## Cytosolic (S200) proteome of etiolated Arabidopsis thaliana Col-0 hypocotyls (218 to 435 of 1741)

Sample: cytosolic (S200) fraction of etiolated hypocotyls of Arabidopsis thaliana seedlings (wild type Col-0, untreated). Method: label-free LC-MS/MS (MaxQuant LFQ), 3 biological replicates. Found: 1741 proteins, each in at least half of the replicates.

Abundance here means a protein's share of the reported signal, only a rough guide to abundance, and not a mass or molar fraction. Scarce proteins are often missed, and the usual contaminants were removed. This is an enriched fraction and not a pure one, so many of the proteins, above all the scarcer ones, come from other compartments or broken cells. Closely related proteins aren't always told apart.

| rank | gene name | name | abundance (%) |
| --- | --- | --- | --- |
| 218 | IPP2 | Isopentenyl-diphosphate Delta-isomerase II, chloroplastic | 0.095 |
| 219 | COR47 | Dehydrin COR47 | 0.095 |
| 220 | At3g24170 | Glutathione reductase, cytosolic | 0.094 |
| 221 | ACO2 | Aconitate hydratase 2, mitochondrial | 0.094 |
| 222 | At5g19510 | Elongation factor 1-beta 2 | 0.093 |
| 223 | CYS6 | Cysteine proteinase inhibitor 6 | 0.093 |
| 224 | At1g77330 | 1-aminocyclopropane-1-carboxylate oxidase 5 | 0.093 |
| 225 | AIP1-2 | Actin-interacting protein 1-2 | 0.093 |
| 226 | At1g57720 | Probable elongation factor 1-gamma 2 | 0.092 |
| 227 | STR1 | Thiosulfate/3-mercaptopyruvate sulfurtransferase 1, mitochondrial | 0.092 |
| 228 | PPA6 | Soluble inorganic pyrophosphatase 6, chloroplastic | 0.092 |
| 229 | FSD1 | Superoxide dismutase [Fe] 1, chloroplastic | 0.09 |
| 230 | RBG7 | Glycine-rich RNA-binding protein 7 | 0.09 |
| 231 | KAS1 | 3-oxoacyl-[acyl-carrier-protein] synthase I, chloroplastic | 0.089 |
| 232 | ACX1 | Peroxisomal acyl-coenzyme A oxidase 1 | 0.088 |
| 233 | PFP-ALPHA1 | Pyrophosphate--fructose 6-phosphate 1-phosphotransferase subunit alpha 1 | 0.088 |
| 234 | atpB | ATP synthase subunit beta, chloroplastic | 0.088 |
| 235 | RPS8A | Small ribosomal subunit protein eS8z | 0.088 |
| 236 | HSP70-9 | Heat shock 70 kDa protein 9, mitochondrial | 0.087 |
| 237 | GRF5 | 14-3-3-like protein GF14 upsilon | 0.087 |
| 238 | JAL22 | Jacalin-related lectin 22 | 0.086 |
| 239 | CSP4 | Cold shock domain-containing protein 4 | 0.086 |
| 240 | TGG1 | Myrosinase 1 | 0.086 |
| 241 | At4g36700 | Vicilin-like seed storage protein At4g36700 | 0.086 |
| 242 | PYD1 | Dihydropyrimidine dehydrogenase (NADP(+)), chloroplastic | 0.085 |
| 243 | PRXIIE | Peroxiredoxin-2E, chloroplastic | 0.085 |
| 244 | RPSaA | Small ribosomal subunit protein uS2z | 0.085 |
| 245 | STR16 | Thiosulfate sulfurtransferase 16, chloroplastic | 0.085 |
| 246 | CLPC1 | Chaperone protein ClpC1, chloroplastic | 0.085 |
| 247 | At5g01670 | At5g01670 | 0.084 |
| 248 | RPP2B | Large ribosomal subunit protein P2y | 0.084 |
| 249 | At2g44790 | Uclacyanin-2 | 0.083 |
| 250 | CYFBP | Fructose-1,6-bisphosphatase, cytosolic | 0.083 |
| 251 | PORB | Protochlorophyllide reductase B, chloroplastic | 0.083 |
| 252 | RANBP1B | Ran-binding protein 1 homolog b | 0.082 |
| 253 | FUM1 | Fumarate hydratase 1, mitochondrial | 0.082 |
| 254 | PPDK | Pyruvate, phosphate dikinase 1, chloroplastic | 0.082 |
| 255 | At5g08300 | Succinate--CoA ligase [ADP-forming] subunit alpha-1, mitochondrial | 0.081 |
| 256 | CPX1 | Coproporphyrinogen-III oxidase 1, chloroplastic | 0.081 |
| 257 | CSP2 | Cold shock protein 2 | 0.081 |
| 258 | CPN10-2 | 10 kDa chaperonin 2, chloroplastic | 0.08 |
| 259 | PAE2 | Proteasome subunit alpha type-5-B | 0.079 |
| 260 | HEMC | Porphobilinogen deaminase, chloroplastic | 0.079 |
| 261 | GAPCP1 | Glyceraldehyde-3-phosphate dehydrogenase GAPCP1, chloroplastic | 0.078 |
| 262 | PSBQ2 | Oxygen-evolving enhancer protein 3-2, chloroplastic | 0.078 |
| 263 | ACP1 | Acyl carrier protein 1, chloroplastic | 0.077 |
| 264 | atpA | ATP synthase subunit alpha, chloroplastic | 0.077 |
| 265 | CSD2 | Superoxide dismutase [Cu-Zn] 2, chloroplastic | 0.077 |
| 266 | ACP3 | Acyl carrier protein 3, chloroplastic | 0.076 |
| 267 | SPDSYN1 | Spermidine synthase 1 | 0.076 |
| 268 | HSP70-3 | Heat shock 70 kDa protein 3 | 0.075 |
| 269 | At5g11200 | RNA helicase | 0.075 |
| 270 | HACL | 2-hydroxyacyl-CoA lyase | 0.074 |
| 271 | TPP2 | Tripeptidyl-peptidase 2 | 0.073 |
| 272 | JAL34 | Jacalin-related lectin 34 | 0.073 |
| 273 | CARB | Carbamoyl phosphate synthase arginine-specific large chain, chloroplastic | 0.073 |
| 274 | FBA6 | Fructose-bisphosphate aldolase 6, cytosolic | 0.072 |
| 275 | RHM1 | Trifunctional UDP-glucose 4,6-dehydratase/UDP-4-keto-6-deoxy-D-glucose 3,5-epimerase/UDP-4-keto-L-rhamnose-reductase RHM1 | 0.072 |
| 276 | PDIL1-4 | Protein disulfide isomerase-like 1-4 | 0.072 |
| 277 | CML27 | Probable calcium-binding protein CML27 | 0.071 |
| 278 | ALDH11A3 | NADP-dependent glyceraldehyde-3-phosphate dehydrogenase | 0.07 |
| 279 | FD3 | Ferredoxin-3, chloroplastic | 0.07 |
| 280 | PDX13 | Pyridoxal 5'-phosphate synthase subunit PDX1.3 | 0.069 |
| 281 | RACK1A | Small ribosomal subunit protein RACK1z | 0.069 |
| 282 | GAPA1 | Glyceraldehyde-3-phosphate dehydrogenase GAPA1, chloroplastic | 0.068 |
| 283 | PFP-BETA1 | Pyrophosphate--fructose 6-phosphate 1-phosphotransferase subunit beta 1 | 0.068 |
| 284 | GDH2 | Glutamate dehydrogenase 2 | 0.068 |
| 285 | GSH1 | Glutamate--cysteine ligase, chloroplastic | 0.068 |
| 286 | At3g52990 | Pyruvate kinase | 0.068 |
| 287 | XYLA | Xylose isomerase | 0.067 |
| 288 | ENODL19 | Early nodulin-like protein 19 | 0.066 |
| 289 | At1g13930 | Nodulin-related protein 2 | 0.066 |
| 290 | At1g14930 | (thale cress) hypothetical protein | 0.066 |
| 291 | RPI3 | Probable ribose-5-phosphate isomerase 3, chloroplastic | 0.066 |
| 292 | PREP1 | Presequence protease 1, chloroplastic/mitochondrial | 0.066 |
| 293 | CPN60 | Chaperonin CPN60, mitochondrial | 0.064 |
| 294 | At1g14810 | Semialdehyde dehydrogenase family protein | 0.064 |
| 295 | PAL1 | Phenylalanine ammonia-lyase 1 | 0.064 |
| 296 | GDH1 | Glycine cleavage system H protein 1, mitochondrial | 0.063 |
| 297 | GLN1-1 | Glutamine synthetase cytosolic isozyme 1-1 | 0.063 |
| 298 | IIL1 | 3-isopropylmalate dehydratase large subunit, chloroplastic | 0.063 |
| 299 | TUBB5 | Tubulin beta-5 chain | 0.062 |
| 300 | ATS3 | Embryo-specific protein ATS3 | 0.062 |
| 301 | JAL33 | Jacalin-related lectin 33 | 0.062 |
| 302 | UGT85A2 | UDP-glycosyltransferase 85A2 | 0.062 |
| 303 | APP1 | Aminopeptidase P1 | 0.061 |
| 304 | PGI1 | Glucose-6-phosphate isomerase 1, chloroplastic | 0.061 |
| 305 | FD1 | Ferredoxin-1, chloroplastic | 0.061 |
| 306 | ACX3 | Acyl-coenzyme A oxidase 3, peroxisomal | 0.06 |
| 307 | PGD2 | 6-phosphogluconate dehydrogenase, decarboxylating 2 | 0.06 |
| 308 | At4g19880 | Uncharacterized protein At4g19880 | 0.06 |
| 309 | MVD1 | Diphosphomevalonate decarboxylase MVD1, peroxisomal | 0.059 |
| 310 | ENO1 | Enolase 1, chloroplastic | 0.059 |
| 311 | FQR1 | NAD(P)H dehydrogenase (quinone) FQR1 | 0.059 |
| 312 | MSD1 | Superoxide dismutase [Mn] 1, mitochondrial | 0.059 |
| 313 | PAB1 | Proteasome subunit alpha type-2-A | 0.059 |
| 314 | PRXIIF | Peroxiredoxin-2F, mitochondrial | 0.059 |
| 315 | MTHFR2 | Methylenetetrahydrofolate reductase (NADH) 2 | 0.059 |
| 316 | ASP3 | Aspartate aminotransferase 3, chloroplastic | 0.059 |
| 317 | SFGH | S-formylglutathione hydrolase | 0.059 |
| 318 | P23-1 | Co-chaperone protein p23-1 | 0.058 |
| 319 | OPR1 | 12-oxophytodienoate reductase 1 | 0.058 |
| 320 | PSBQ1 | Oxygen-evolving enhancer protein 3-1, chloroplastic | 0.058 |
| 321 | GAD1 | Glutamate decarboxylase 1 | 0.057 |
| 322 | LTPG1 | Non-specific lipid transfer protein GPI-anchored 1 | 0.057 |
| 323 | RFNR1 | Ferredoxin--NADP reductase, root isozyme 1, chloroplastic | 0.057 |
| 324 | CPEFG | Elongation factor G, chloroplastic | 0.057 |
| 325 | PRXIIB | Peroxiredoxin-2B | 0.056 |
| 326 | UP3 | Stress-response A/B barrel domain-containing protein UP3 | 0.056 |
| 327 | TUBB7 | Tubulin beta-7 chain | 0.056 |
| 328 | AKR2B | Ankyrin repeat domain-containing protein 2B | 0.056 |
| 329 | UXS3/UXS6 | UDP-glucuronic acid decarboxylase 3 | 0.056 |
| 330 | PIN1 | Peptidyl-prolyl cis-trans isomerase Pin1 | 0.056 |
| 331 | NAD-ME2 | NAD-dependent malic enzyme 2, mitochondrial | 0.055 |
| 332 | At3g16850 | Pectin lyase-like superfamily protein | 0.055 |
| 333 | APM1 | Aminopeptidase M1 | 0.055 |
| 334 | MMT1 | Methionine S-methyltransferase | 0.054 |
| 335 | LYSA2 | Diaminopimelate decarboxylase 2, chloroplastic | 0.054 |
| 336 | NSP5 | Thiohydroximate-O-sulfate sulfur/sulfate-lyase (nitrile-forming) NSP5 | 0.053 |
| 337 | PGIC | Glucose-6-phosphate isomerase, cytosolic | 0.053 |
| 338 | BFRUCT4 | Acid beta-fructofuranosidase 4, vacuolar | 0.053 |
| 339 | psaC | Photosystem I iron-sulfur center | 0.053 |
| 340 | MP3 | Probable steroid-binding protein 3 | 0.053 |
| 341 | XTH19 | Xyloglucan endotransglucosylase/hydrolase protein 19 | 0.053 |
| 342 | At1g32060 | Phosphoribulokinase, chloroplastic | 0.053 |
| 343 | HSP90-7 | Endoplasmin homolog | 0.053 |
| 344 | NADP-ME2 | NADP-dependent malic enzyme 2 | 0.052 |
| 345 | PAP26 | Bifunctional purple acid phosphatase 26 | 0.052 |
| 346 | At3g47520 | Malate dehydrogenase, chloroplastic | 0.052 |
| 347 | HEL | Hevein-like preproprotein | 0.052 |
| 348 | HSP70-7 | Heat shock 70 kDa protein 7, chloroplastic | 0.052 |
| 349 | At2g37660 | Uncharacterized protein At2g37660, chloroplastic | 0.052 |
| 350 | IAR4 | Pyruvate dehydrogenase E1 component subunit alpha-2, mitochondrial | 0.051 |
| 351 | MOD1 | Enoyl-[acyl-carrier-protein] reductase [NADH], chloroplastic | 0.051 |
| 352 | SIR | Assimilatory sulfite reductase (ferredoxin), chloroplastic | 0.051 |
| 353 | MSR4 | Peptide methionine sulfoxide reductase A4, chloroplastic | 0.051 |
| 354 | BGLU19 | Beta-glucosidase 19 | 0.05 |
| 355 | CSY3 | Citrate synthase 3, peroxisomal | 0.05 |
| 356 | PDIL2-1 | Protein disulfide-isomerase like 2-1 | 0.05 |
| 357 | TIF3I1 | Eukaryotic translation initiation factor 3 subunit I | 0.049 |
| 358 | GSH2 | Glutathione synthetase, chloroplastic | 0.049 |
| 359 | GRXC4 | Glutaredoxin-C4 | 0.049 |
| 360 | GSTF10 | Glutathione S-transferase F10 | 0.049 |
| 361 | PLAT1 | PLAT domain-containing protein 1 | 0.049 |
| 362 | At1g50380 | Prolyl endopeptidase | 0.048 |
| 363 | FLA1 | Fasciclin-like arabinogalactan protein 1 | 0.048 |
| 364 | PBA1 | Proteasome subunit beta type-6 | 0.048 |
| 365 | CCOAOMT1 | Caffeoyl-CoA O-methyltransferase 1 | 0.048 |
| 366 | UMK3 | UMP-CMP kinase 3 | 0.048 |
| 367 | AT5G41970.1 |  | 0.048 |
| 368 | ATTI4 | Defensin-like protein 196 | 0.048 |
| 369 | PCNA2 | Proliferating cell nuclear antigen 2 | 0.047 |
| 370 | POP2 | Gamma-aminobutyrate transaminase POP2, mitochondrial | 0.047 |
| 371 | GEP | Probable glutamyl endopeptidase, chloroplastic | 0.047 |
| 372 | PSAT1 | Phosphoserine aminotransferase 1, chloroplastic | 0.047 |
| 373 | OOP | Organellar oligopeptidase A, chloroplastic/mitochondrial | 0.047 |
| 374 | AXS1 | UDP-D-apiose/UDP-D-xylose synthase 1 | 0.047 |
| 375 | ACLB-1 | ATP-citrate synthase beta chain protein 1 | 0.046 |
| 376 | PP16-2 | 16 kDa phloem protein 2 | 0.046 |
| 377 | HEMB1 | Delta-aminolevulinic acid dehydratase 1, chloroplastic | 0.046 |
| 378 | GDCST | Aminomethyltransferase, mitochondrial | 0.046 |
| 379 | IDH5 | Isocitrate dehydrogenase [NAD] catalytic subunit 5, mitochondrial | 0.046 |
| 380 | PAP85 | Vicilin-like seed storage protein At3g22640 | 0.046 |
| 381 | At2g19940 | Probable N-acetyl-gamma-glutamyl-phosphate reductase, chloroplastic | 0.045 |
| 382 | IPP1 | Isopentenyl-diphosphate Delta-isomerase I, chloroplastic | 0.045 |
| 383 | CCaP1 | Cytosolic calcium-binding protein 1 | 0.045 |
| 384 | GGP1 | Gamma-glutamyl peptidase 1 | 0.045 |
| 385 | RPL12C/RPL12A | Large ribosomal subunit protein bL12cx | 0.045 |
| 386 | At3g07470 | DUF538 family protein | 0.045 |
| 387 | RPS6B | Small ribosomal subunit protein eS6y | 0.045 |
| 388 | FD2 | Ferredoxin-2, chloroplastic | 0.045 |
| 389 | OASC | Cysteine synthase, mitochondrial | 0.045 |
| 390 | PGDH1 | D-3-phosphoglycerate dehydrogenase 1, chloroplastic | 0.044 |
| 391 | PORA | Protochlorophyllide reductase A, chloroplastic | 0.044 |
| 392 | At3g17520 | Late embryogenesis abundant protein (LEA) family protein | 0.044 |
| 393 | NSP2 | Thiohydroximate-O-sulfate sulfur/sulfate-lyase (nitrile-forming) NSP2 | 0.044 |
| 394 | AT3G53990.1 |  | 0.044 |
| 395 | NUDT3 | Nudix hydrolase 3 | 0.044 |
| 396 | CFBP1 | Fructose-1,6-bisphosphatase 1, chloroplastic | 0.043 |
| 397 | RPL8A | Large ribosomal subunit protein uL2z | 0.043 |
| 398 | GSTU20 | Glutathione S-transferase U20 | 0.043 |
| 399 | APA1 | Aspartic proteinase A1 | 0.043 |
| 400 | TKL-2 | Transketolase-2, chloroplastic | 0.043 |
| 401 | At5g39570 | Uncharacterized protein At5g39570 | 0.043 |
| 402 | VHA-G1 | V-type proton ATPase subunit G1 | 0.043 |
| 403 | BXL4 | Beta-D-xylosidase 4 | 0.043 |
| 404 | IMDH3 | 3-isopropylmalate dehydrogenase 3, chloroplastic | 0.042 |
| 405 | NIT3 | Nitrilase 3 | 0.042 |
| 406 | VEP1 | 3-oxo-Delta(4,5)-steroid 5-beta-reductase | 0.042 |
| 407 | At4g36195 | Prolyl carboxypeptidase like protein | 0.042 |
| 408 | TUBB6 | Tubulin beta-6 chain | 0.042 |
| 409 | DHAD | Dihydroxy-acid dehydratase, chloroplastic | 0.042 |
| 410 | AT5G17710.1 |  | 0.042 |
| 411 | IGMT5 | Indole glucosinolate O-methyltransferase 5 | 0.041 |
| 412 | At5g56260 | Putative 4-hydroxy-4-methyl-2-oxoglutarate aldolase 3 | 0.041 |
| 413 | PMEI7 | Pectinesterase inhibitor 7 | 0.041 |
| 414 | PAB8 | Polyadenylate-binding protein 8 | 0.041 |
| 415 | TS1 | Threonine synthase 1, chloroplastic | 0.041 |
| 416 | PMM | Phosphomannomutase | 0.041 |
| 417 | At3g52300 | ATP synthase subunit d, mitochondrial | 0.041 |
| 418 | At4g22235 | Defensin-like protein 95 | 0.041 |
| 419 | UGP1 | UTP--glucose-1-phosphate uridylyltransferase 1 | 0.04 |
| 420 | At1g14940 | Bet v I/Major latex protein domain-containing protein | 0.04 |
| 421 | CAC2 | Biotin carboxylase, chloroplastic | 0.04 |
| 422 | AT1G48860.1 |  | 0.04 |
| 423 | RPT5A/RPT5B | 26S proteasome regulatory subunit 6A homolog A | 0.04 |
| 424 | At1g29670 | GDSL esterase/lipase At1g29670 | 0.04 |
| 425 | AT1G03220.1 |  | 0.04 |
| 426 | PER21 | Peroxidase 21 | 0.04 |
| 427 | PP2A4 | Serine/threonine-protein phosphatase PP2A-4 catalytic subunit | 0.04 |
| 428 | TSN2 | Ribonuclease TUDOR 2 | 0.04 |
| 429 | PPC3 | Phosphoenolpyruvate carboxylase 3 | 0.04 |
| 430 | GAL1 | Galactokinase | 0.039 |
| 431 | CGS1 | Cystathionine gamma-synthase 1, chloroplastic | 0.039 |
| 432 | PAA2 | Proteasome subunit alpha type-6-B | 0.039 |
| 433 | PGD1 | 6-phosphogluconate dehydrogenase, decarboxylating 1, chloroplastic | 0.039 |
| 434 | PCAP1 | Plasma membrane-associated cation-binding protein 1 | 0.039 |
| 435 | EMB1144 | Chorismate synthase, chloroplastic | 0.039 |